Danio rerio and2 Actinodin2

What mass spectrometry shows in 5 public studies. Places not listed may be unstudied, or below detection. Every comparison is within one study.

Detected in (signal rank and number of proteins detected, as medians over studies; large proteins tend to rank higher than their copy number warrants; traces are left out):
* larval trunk	no. 170 of 5700 (1 study)
* embryo	no. 440 of 4600 (2 studies, 210 to 670)
* larva	no. 410 of 3700 (2 studies, 130 to 700)